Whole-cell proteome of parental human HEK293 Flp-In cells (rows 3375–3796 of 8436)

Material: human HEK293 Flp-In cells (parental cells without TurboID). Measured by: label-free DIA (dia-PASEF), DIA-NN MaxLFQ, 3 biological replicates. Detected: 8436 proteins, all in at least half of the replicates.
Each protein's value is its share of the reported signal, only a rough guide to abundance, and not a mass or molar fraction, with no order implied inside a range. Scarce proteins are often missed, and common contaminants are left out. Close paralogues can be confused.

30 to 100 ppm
* ABCB7 – Iron-sulfur clusters transporter ABCB7, mitochondrial
* ABCF3 – ATP-binding cassette sub-family F member 3
* ABHD14B – Putative protein-lysine deacylase ABHD14B
* ABT1 – Activator of basal transcription 1
* ADAT3 – Probable inactive tRNA-specific adenosine deaminase-like protein 3
* ADD2 – Beta-adducin
* AFG2A – ATPase family gene 2 protein homolog A
* AFG2B – ATPase family gene 2 protein homolog B
* AGPAT2 – 1-acyl-sn-glycerol-3-phosphate acyltransferase beta
* AKAP8 – A-kinase anchor protein 8
* ALAS1 – 5-aminolevulinate synthase, non-specific, mitochondrial
* ALG8 – Dolichyl pyrophosphate Glc1Man9GlcNAc2 alpha-1,3-glucosyltransferase
* ALKBH5 – RNA demethylase ALKBH5
* ANAPC2 – Anaphase-promoting complex subunit 2
* ANAPC4 – Anaphase-promoting complex subunit 4
* ANAPC5 – Anaphase-promoting complex subunit 5
* ANKHD1 – Ankyrin repeat and KH domain-containing protein 1
* ANKMY2 – Ankyrin repeat and MYND domain-containing protein 2
* ANKRD17 – Ankyrin repeat domain-containing protein 17
* ANKRD52 – Serine/threonine-protein phosphatase 6 regulatory ankyrin repeat subunit C
* APOOL – MICOS complex subunit MIC27
* APP – Amyloid-beta precursor protein
* ARAF – Serine/threonine-protein kinase A-Raf
* ARFGAP2 – ADP-ribosylation factor GTPase-activating protein 2
* ARFGAP3 – ADP-ribosylation factor GTPase-activating protein 3
* ARFGEF2 – Brefeldin A-inhibited guanine nucleotide-exchange protein 2
* ARHGAP19 – Rho GTPase-activating protein 19
* ARIH2 – E3 ubiquitin-protein ligase ARIH2
* ARMC8 – Armadillo repeat-containing protein 8
* ARMH3 – Armadillo-like helical domain-containing protein 3
* ARVCF – Splicing regulator ARVCF
* ASCC1 – Activating signal cointegrator 1 complex subunit 1
* ASNSD1 – Asparagine synthetase domain-containing protein 1
* ASPH – Aspartyl/asparaginyl beta-hydroxylase
* ATAD2 – ATPase family AAA domain-containing protein 2
* ATF7IP – Activating transcription factor 7-interacting protein 1
* ATG5 – Autophagy protein 5
* ATP11C – Phospholipid-transporting ATPase IG
* ATP2B4 – Plasma membrane calcium-transporting ATPase 4
* BABAM1 – BRISC and BRCA1-A complex member 1
* BAG5 – BAG family molecular chaperone regulator 5
* BAIAP2L1 – BAR/IMD domain-containing adapter protein 2-like 1
* BOLA1 – BolA-like protein 1
* BPTF – Nucleosome-remodeling factor subunit BPTF
* BRAT1 – Integrator complex assembly factor BRAT1
* BRD4 – Bromodomain-containing protein 4
* BTBD1 – BTB/POZ domain-containing protein 1
* BUB1B – Mitotic checkpoint serine/threonine-protein kinase BUB1 beta
* C11orf54 – Ester hydrolase C11orf54
* C5orf22 – UPF0489 protein C5orf22
* CAMK1 – Calcium/calmodulin-dependent protein kinase type 1
* CASP7 – Caspase-7
* CBFB – Core-binding factor subunit beta
* CCDC134 – Coiled-coil domain-containing protein 134
* CCDC85C – Coiled-coil domain-containing protein 85C
* CCDC93 – Coiled-coil domain-containing protein 93
* CCNT1 – Cyclin-T1
* CD151 – CD151 antigen
* CD276 – CD276 antigen
* CDC20 – Cell division cycle protein 20 homolog
* CDC42BPA – Serine/threonine-protein kinase MRCK alpha
* CDKN2AIPNL – CDKN2AIP N-terminal-like protein
* CDX2 – Homeobox protein CDX-2
* CELF2 – CUGBP Elav-like family member 2
* CIAO2A – Cytosolic iron-sulfur assembly component 2A
* CIAO2B – Cytosolic iron-sulfur assembly component 2B
* CKAP2 – Cytoskeleton-associated protein 2
* CLASP2 – CLIP-associating protein 2
* CLCC1 – Chloride channel CLIC-like protein 1
* CLP1 – Polyribonucleotide 5'-hydroxyl-kinase Clp1
* CMSS1 – Protein CMSS1
* CNOT10 – CCR4-NOT transcription complex subunit 10
* CNOT2 – CCR4-NOT transcription complex subunit 2
* COG7 – Conserved oligomeric Golgi complex subunit 7
* COL14A1 – Collagen alpha-1(XIV) chain
* COMMD3 – COMM domain-containing protein 3
* CPSF4 – Cleavage and polyadenylation specificity factor subunit 4
* CREB1 – Cyclic AMP-responsive element-binding protein 1
* CRMP1 – Dihydropyrimidinase-related protein 1
* CTSA – Lysosomal protective protein
* CTSZ – Cathepsin Z
* CUEDC2 – CUE domain-containing protein 2
* CWC27 – Spliceosome-associated protein CWC27 homolog
* CXADR – Coxsackievirus and adenovirus receptor
* CYFIP2 – Cytoplasmic FMR1-interacting protein 2
* DBR1 – Lariat debranching enzyme
* DCAF1 – DDB1- and CUL4-associated factor 1
* DCAF11 – DDB1- and CUL4-associated factor 11
* DCAKD – Dephospho-CoA kinase domain-containing protein
* DCDC2 – Doublecortin domain-containing protein 2
* DCLK1 – Serine/threonine-protein kinase DCLK1
* DCTD – Deoxycytidylate deaminase
* DDX52 – Probable ATP-dependent RNA helicase DDX52
* DERL1 – Derlin-1
* DFFB – DNA fragmentation factor subunit beta
* DHTKD1 – 2-oxoadipate dehydrogenase complex component E1
* DICER1 – Endoribonuclease Dicer
* DIDO1 – Death-inducer obliterator 1
* DNA2 – DNA replication ATP-dependent helicase/nuclease DNA2
* DNAAF10 – Dynein axonemal assembly factor 10
* DNAJB4 – DnaJ homolog subfamily B member 4
* DNAJB6 – DnaJ homolog subfamily B member 6
* DNAJC21 – DnaJ homolog subfamily C member 21
* DNAJC3 – DnaJ homolog subfamily C member 3
* DOCK5 – Dedicator of cytokinesis protein 5
* DOLPP1 – Dolichyldiphosphatase 1
* DPF2 – Zinc finger protein ubi-d4
* DTD1 – D-aminoacyl-tRNA deacylase 1
* DUS1L – tRNA-dihydrouridine(16/17) synthase [NAD(P)(+)]-like
* DVL3 – Segment polarity protein dishevelled homolog DVL-3
* DYNC2I1 – Cytoplasmic dynein 2 intermediate chain 1
* ECSIT – Evolutionarily conserved signaling intermediate in Toll pathway, mitochondrial
* EEFSEC – Selenocysteine-specific elongation factor
* EIF2AK4 – eIF-2-alpha kinase GCN2
* EIF4E2 – Eukaryotic translation initiation factor 4E type 2
* ELMOD2 – ELMO domain-containing protein 2
* ELP2 – Elongator complex protein 2
* EMC7 – Endoplasmic reticulum membrane protein complex subunit 7
* EML1 – Echinoderm microtubule-associated protein-like 1
* ENDOG – Endonuclease G, mitochondrial
* ENTPD6 – Ectonucleoside triphosphate diphosphohydrolase 6
* ERAL1 – GTPase Era, mitochondrial
* ERCC2 – General transcription and DNA repair factor IIH helicase subunit XPD
* ERGIC3 – Endoplasmic reticulum-Golgi intermediate compartment protein 3
* ERLIN1 – Erlin-1
* ESRP2 – Epithelial splicing regulatory protein 2
* ESYT2 – Extended synaptotagmin-2
* ETNK1 – Ethanolamine kinase 1
* EXOC2 – Exocyst complex component 2
* EXOC3 – Exocyst complex component 3
* EXOC4 – Exocyst complex component 4
* FAHD2A – Oxaloacetate tautomerase FAHD2A, mitochondrial
* FAM120A – Constitutive coactivator of PPAR-gamma-like protein 1
* FAM169A – Soluble lamin-associated protein of 75 kDa
* FARP1 – FERM, ARHGEF and pleckstrin domain-containing protein 1
* FBXL16 – F-box/LRR-repeat protein 16
* FBXO7 – F-box only protein 7
* FCF1 – rRNA-processing protein FCF1 homolog
* FIGNL1 – Fidgetin-like protein 1
* FIS1 – Mitochondrial fission 1 protein
* FKBP7 – Peptidyl-prolyl cis-trans isomerase FKBP7
* FNTB – Protein farnesyltransferase subunit beta
* FOXC1 – Forkhead box protein C1
* FRA10AC1 – Protein FRA10AC1
* GALNT16 – Polypeptide N-acetylgalactosaminyltransferase 16
* GATB – Glutamyl-tRNA(Gln) amidotransferase subunit B, mitochondrial
* GBE1 – 1,4-alpha-glucan-branching enzyme
* GEMIN2 – Gem-associated protein 2
* GGA1 – ADP-ribosylation factor-binding protein GGA1
* GGCX – Vitamin K-dependent gamma-carboxylase
* GLCE – D-glucuronyl C5-epimerase
* GLE1 – mRNA export factor GLE1
* GMPPA – Mannose-1-phosphate guanylyltransferase regulatory subunit alpha
* GOLGA5 – Golgin subfamily A member 5
* GOLGA7 – Golgin subfamily A member 7
* GOLPH3 – Golgi phosphoprotein 3
* GOPC – Golgi-associated PDZ and coiled-coil motif-containing protein
* GOT2 – Aspartate aminotransferase, mitochondrial
* GPN3 – GPN-loop GTPase 3
* GPT2 – Alanine aminotransferase 2
* HAX1 – HCLS1-associated protein X-1
* HDDC3 – Guanosine-3',5'-bis(diphosphate) 3'-pyrophosphohydrolase MESH1
* HDGFL3 – Hepatoma-derived growth factor-related protein 3
* HERC1 – Probable E3 ubiquitin-protein ligase HERC1
* HIGD2A – HIG1 domain family member 2A, mitochondrial
* HINT3 – Adenosine 5'-monophosphoramidase HINT3
* HIRA – Protein HIRA
* HLA-C – HLA class I histocompatibility antigen, C alpha chain
* HLA-E – HLA class I histocompatibility antigen, alpha chain E
* HLTF – Helicase-like transcription factor
* HMGN5 – High mobility group nucleosome-binding domain-containing protein 5
* HMMR – Hyaluronan mediated motility receptor
* HOOK3 – Protein Hook homolog 3
* HSPA2 – Heat shock-related 70 kDa protein 2
* HTT – Huntingtin
* HYCC1 – Hyccin
* IBTK – Inhibitor of Bruton tyrosine kinase
* IFIT5 – Interferon-induced protein with tetratricopeptide repeats 5
* IKBKG – NF-kappa-B essential modulator
* INF2 – Inverted formin-2
* INTS11 – Integrator complex subunit 11
* INTS13 – Integrator complex subunit 13
* IRAK1 – Interleukin-1 receptor-associated kinase 1
* ITCH – E3 ubiquitin-protein ligase Itchy homolog
* ITGA6 – Integrin alpha-6
* ITPRID2 – Protein ITPRID2
* IVNS1ABP – Influenza virus NS1A-binding protein
* JAGN1 – Protein jagunal homolog 1
* KBTBD6 – Kelch repeat and BTB domain-containing protein 6
* KCT2 – Keratinocyte-associated transmembrane protein 2
* KCTD15 – BTB/POZ domain-containing protein KCTD15
* KIF5C – Kinesin heavy chain isoform 5C
* KNTC1 – Kinetochore-associated protein 1
* KPNA4 – Importin subunit alpha-3
* LAMTOR2 – Ragulator complex protein LAMTOR2
* LCLAT1 – Lysocardiolipin acyltransferase 1
* LDAH – Lipid droplet-associated hydrolase
* LGALS1 – Galectin-1
* LIN28B – Protein lin-28 homolog B
* LMCD1 – LIM and cysteine-rich domains protein 1
* LMO7 – LIM domain only protein 7
* LNPEP – Leucyl-cystinyl aminopeptidase
* LPP – Lipoma-preferred partner
* LRRFIP2 – Leucine-rich repeat flightless-interacting protein 2
* LXN – Latexin
* MAGI1 – Membrane-associated guanylate kinase, WW and PDZ domain-containing protein 1
* MAP2K3 – Dual specificity mitogen-activated protein kinase kinase 3
* MAP2K4 – Dual specificity mitogen-activated protein kinase kinase 4
* MAP3K21 – Mitogen-activated protein kinase kinase kinase 21
* MBLAC1 – Metallo-beta-lactamase domain-containing protein 1
* MED18 – Mediator of RNA polymerase II transcription subunit 18
* MED24 – Mediator of RNA polymerase II transcription subunit 24
* MED29 – Mediator of RNA polymerase II transcription subunit 29
* MED30 – Mediator of RNA polymerase II transcription subunit 30
* MED4 – Mediator of RNA polymerase II transcription subunit 4
* MEN1 – Menin
* METTL2B – tRNA N(3)-cytidine methyltransferase METTL2B
* METTL3 – N(6)-adenosine-methyltransferase catalytic subunit METTL3
* MICU1 – Calcium uptake protein 1, mitochondrial
* MOCS3 – Adenylyltransferase and sulfurtransferase MOCS3
* MORF4L1 – Mortality factor 4-like protein 1
* MPP7 – MAGUK p55 subfamily member 7
* MRPL2 – Large ribosomal subunit protein uL2m
* MRPL57 – Large ribosomal subunit protein mL63
* MTARC1 – Mitochondrial amidoxime-reducing component 1
* MTNAP1 – Mitochondrial nucleoid-associated protein 1
* MTRR – Methionine synthase reductase
* MYO19 – Unconventional myosin-XIX
* N4BP2 – NEDD4-binding protein 2
* NAA35 – N-alpha-acetyltransferase 35, NatC auxiliary subunit
* NAA40 – N-alpha-acetyltransferase 40
* NADK2 – NAD kinase 2, mitochondrial
* NAF1 – H/ACA ribonucleoprotein complex non-core subunit NAF1
* NCAM1 – Neural cell adhesion molecule 1
* NDOR1 – NADPH-dependent diflavin oxidoreductase 1
* NDUFA3 – NADH dehydrogenase [ubiquinone] 1 alpha subcomplex subunit 3
* NDUFA7 – NADH dehydrogenase [ubiquinone] 1 alpha subcomplex subunit 7
* NDUFB7 – NADH dehydrogenase [ubiquinone] 1 beta subcomplex subunit 7
* NEK7 – Serine/threonine-protein kinase Nek7
* NF1 – Neurofibromin
* NFATC2IP – NFATC2-interacting protein
* NFU1 – NFU1 iron-sulfur cluster scaffold homolog, mitochondrial
* NMD3 – 60S ribosomal export protein NMD3
* NOP14 – Nucleolar protein 14
* NPC1 – NPC intracellular cholesterol transporter 1
* NRDE2 – Nuclear exosome regulator NRDE2
* NSRP1 – Nuclear speckle splicing regulatory protein 1
* NSUN4 – 5-cytosine rRNA methyltransferase NSUN4
* NT5C2 – Cytosolic purine 5'-nucleotidase
* NT5C3B – 7-methylguanosine phosphate-specific 5'-nucleotidase
* NUB1 – NEDD8 ultimate buster 1
* NUF2 – Kinetochore protein Nuf2
* NUMB – Protein numb homolog
* OBSL1 – Obscurin-like protein 1
* ORC2 – Origin recognition complex subunit 2
* ORC6 – Origin recognition complex subunit 6
* OSTF1 – Osteoclast-stimulating factor 1
* OXR1 – Oxidation resistance protein 1
* PAK1 – Serine/threonine-protein kinase PAK 1
* PAX6 – Paired box protein Pax-6
* PC – Pyruvate carboxylase, mitochondrial
* PCYT2 – Ethanolamine-phosphate cytidylyltransferase
* PDCL – Phosducin-like protein
* PDE6D – Retinal rod rhodopsin-sensitive cGMP 3',5'-cyclic phosphodiesterase subunit delta
* PEX1 – Peroxisomal ATPase PEX1
* PEX14 – Peroxisomal membrane protein PEX14
* PEX5 – Peroxisomal targeting signal 1 receptor
* PGGT1B – Geranylgeranyl transferase type-1 subunit beta
* PHF3 – PHD finger protein 3
* PHKA1 – Phosphorylase b kinase regulatory subunit alpha, skeletal muscle isoform
* PHKB – Phosphorylase b kinase regulatory subunit beta
* PHKG2 – Phosphorylase b kinase gamma catalytic chain, liver/testis isoform
* PIGT – GPI-anchor transamidase component PIGT
* PIK3C3 – Phosphatidylinositol 3-kinase catalytic subunit type 3
* PIP4K2A – Phosphatidylinositol 5-phosphate 4-kinase type-2 alpha
* PIP4K2B – Phosphatidylinositol 5-phosphate 4-kinase type-2 beta
* PIR – Pirin
* PITHD1 – PITH domain-containing protein 1
* PKP4 – Plakophilin-4
* PLEKHA5 – Pleckstrin homology domain-containing family A member 5
* PLEKHF1 – Pleckstrin homology domain-containing family F member 1
* PLOD2 – Procollagen-lysine,2-oxoglutarate 5-dioxygenase 2
* PML – Protein PML
* PNPO – Pyridoxine-5'-phosphate oxidase
* POLR1B – DNA-directed RNA polymerase I subunit RPA2
* POLR3B – DNA-directed RNA polymerase III subunit RPC2
* POLR3D – DNA-directed RNA polymerase III subunit RPC4
* POP1 – Ribonucleases P/MRP protein subunit POP1
* PPP1R2 – Protein phosphatase inhibitor 2
* PPP1R3E – Protein phosphatase 1 regulatory subunit 3E
* PPP2CB – Serine/threonine-protein phosphatase 2A catalytic subunit beta isoform
* PPP2R2D – Serine/threonine-protein phosphatase 2A 55 kDa regulatory subunit B delta isoform
* PPP2R5A – Serine/threonine-protein phosphatase 2A 56 kDa regulatory subunit alpha isoform
* PPP4R1 – Serine/threonine-protein phosphatase 4 regulatory subunit 1
* PREPL – Prolyl endopeptidase-like
* PRKCI – Protein kinase C iota type
* PRKRA – Interferon-inducible double-stranded RNA-dependent protein kinase activator A
* PTBP3 – Polypyrimidine tract-binding protein 3
* PTPN6 – Tyrosine-protein phosphatase non-receptor type 6
* PTPRF – Receptor-type tyrosine-protein phosphatase F
* PURB – Transcriptional regulator protein Pur-beta
* QNG1 – Queuosine 5'-phosphate N-glycosylase/hydrolase
* QRICH1 – Transcriptional regulator QRICH1
* RAB3GAP1 – Rab3 GTPase-activating protein catalytic subunit
* RABAC1 – Prenylated Rab acceptor protein 1
* RABEP2 – Rab GTPase-binding effector protein 2
* RABL3 – Rab-like protein 3
* RANBP9 – Ran-binding protein 9
* RB1 – Retinoblastoma-associated protein
* RBM5 – RNA-binding protein 5
* RDH13 – Retinol dehydrogenase 13
* REEP4 – Receptor expression-enhancing protein 4
* RING1 – E3 ubiquitin-protein ligase RING1
* RIOX2 – Ribosomal oxygenase 2
* RMI2 – RecQ-mediated genome instability protein 2
* RMND1 – Required for meiotic nuclear division protein 1 homolog
* RNF113A – E3 ubiquitin-protein ligase RNF113A
* RNF14 – E3 ubiquitin-protein ligase RNF14
* RNF2 – E3 ubiquitin-protein ligase RING2
* RNF40 – E3 ubiquitin-protein ligase BRE1B
* RNGTT – mRNA-capping enzyme
* ROCK2 – Rho-associated protein kinase 2
* RPL26L1 – Ribosomal protein uL24-like
* RPL36AL – Ribosomal protein eL42-like
* RPP14 – Ribonuclease P protein subunit p14
* RPP38 – Ribonuclease P protein subunit p38
* RREB1 – Ras-responsive element-binding protein 1
* RUNDC1 – RUN domain-containing protein 1
* SACS – Sacsin
* SASS6 – Spindle assembly abnormal protein 6 homolog
* SCML1 – Sex comb on midleg-like protein 1
* SDSL – Serine dehydratase-like
* SEC24B – Protein transport protein Sec24B
* SELENOF – Selenoprotein F
* SELENOH – Selenoprotein H
* SELENON – Selenoprotein N
* SELENOO – Protein adenylyltransferase SelO, mitochondrial
* SENP1 – Sentrin-specific protease 1
* SGPL1 – Sphingosine-1-phosphate lyase 1
* SIN3B – Paired amphipathic helix protein Sin3b
* SIRT3 – NAD-dependent protein deacetylase sirtuin-3, mitochondrial
* SKP2 – S-phase kinase-associated protein 2
* SLC25A21 – Mitochondrial 2-oxodicarboxylate carrier
* SLC39A14 – Metal cation symporter ZIP14
* SLC4A1AP – Kanadaptin
* SMAD5 – Mothers against decapentaplegic homolog 5
* SMARCA2 – SWI/SNF-related matrix-associated actin-dependent regulator of chromatin subfamily A member 2
* SMARCD1 – SWI/SNF-related matrix-associated actin-dependent regulator of chromatin subfamily D member 1
* SMC5 – Structural maintenance of chromosomes protein 5
* SMG9 – Nonsense-mediated mRNA decay factor SMG9
* SMYD5 – Protein-lysine N-trimethyltransferase SMYD5
* SNCA – Alpha-synuclein
* SPAG7 – Sperm-associated antigen 7
* SPCS1 – Signal peptidase complex subunit 1
* SPR – Sepiapterin reductase
* STEAP3 – Metalloreductase STEAP3
* STIM1 – Stromal interaction molecule 1
* STX18 – Syntaxin-18
* STX6 – Syntaxin-6
* SUGP1 – SURP and G-patch domain-containing protein 1
* SUZ12 – Polycomb protein SUZ12
* SYNJ2BP – Synaptojanin-2-binding protein
* TACC1 – Transforming acidic coiled-coil-containing protein 1
* TACC3 – Transforming acidic coiled-coil-containing protein 3
* TBC1D24 – TBC1 domain family member 24
* TBL2 – Transducin beta-like protein 2
* TDP1 – Tyrosyl-DNA phosphodiesterase 1
* TERF2 – Telomeric repeat-binding factor 2
* TERF2IP – Telomeric repeat-binding factor 2-interacting protein 1
* TEX264 – Testis-expressed protein 264
* THYN1 – Thymocyte nuclear protein 1
* TIA1 – Cytotoxic granule associated RNA binding protein TIA1
* TIMM21 – Mitochondrial import inner membrane translocase subunit Tim21
* TMA16 – Translation machinery-associated protein 16
* TMEM192 – Transmembrane protein 192
* TMEM38B – Trimeric intracellular cation channel type B
* TOLLIP – Toll-interacting protein
* TOM1 – Target of Myb1 membrane trafficking protein
* TOX4 – TOX high mobility group box family member 4
* TPMT – Thiopurine S-methyltransferase
* TRAPPC1 – Trafficking protein particle complex subunit 1
* TRIM33 – E3 ubiquitin-protein ligase TRIM33
* TRMU – Mitochondrial tRNA-specific 2-thiouridylase 1
* TSSC4 – U5 small nuclear ribonucleoprotein TSSC4
* TTK – Dual specificity protein kinase TTK
* TUBGCP4 – Gamma-tubulin complex component 4
* TWF2 – Twinfilin-2
* TXNDC9 – Thioredoxin domain-containing protein 9
* TXNRD2 – Thioredoxin reductase 2, mitochondrial
* UAP1L1 – UDP-N-acetylhexosamine pyrophosphorylase-like protein 1
* UGGT2 – UDP-glucose:glycoprotein glucosyltransferase 2
* UPF3B – Regulator of nonsense transcripts 3B
* URB2 – Unhealthy ribosome biogenesis protein 2 homolog
* URI1 – Unconventional prefoldin RPB5 interactor 1
* USP13 – Ubiquitin carboxyl-terminal hydrolase 13
* USP15 – Ubiquitin carboxyl-terminal hydrolase 15
* USP24 – Ubiquitin carboxyl-terminal hydrolase 24
* USP47 – Ubiquitin carboxyl-terminal hydrolase 47
* USP48 – Ubiquitin carboxyl-terminal hydrolase 48
* UTP25 – U3 small nucleolar RNA-associated protein 25 homolog
* UTP3 – Something about silencing protein 10
* UVRAG – UV radiation resistance-associated gene protein
* VASP – Vasodilator-stimulated phosphoprotein
* VPS13C – Intermembrane lipid transfer protein VPS13C
* VWA8 – von Willebrand factor A domain-containing protein 8
* WASL – Actin nucleation-promoting factor WASL
* WDR45B – WD repeat domain phosphoinositide-interacting protein 3
* WDR7 – WD repeat-containing protein 7
* WIPI2 – WD repeat domain phosphoinositide-interacting protein 2
* WIZ – Protein Wiz
* XRCC3 – DNA repair protein XRCC3
* YIF1B – Protein YIF1B
* YTHDC1 – YTH domain-containing protein 1
* ZCCHC3 – Zinc finger CCHC domain-containing protein 3
* ZFAND6 – AN1-type zinc finger protein 6
* ZFP64 – Zinc finger protein 64
* ZFYVE16 – Zinc finger FYVE domain-containing protein 16
* ZMYM4 – Zinc finger MYM-type protein 4
* ZWILCH – Protein zwilch homolog
* ZWINT – Outer kinetochore KNL1 complex subunit ZWINT
* ZYG11B – Protein zyg-11 homolog B
* ZZEF1 – Zinc finger ZZ-type and EF-hand domain-containing protein 1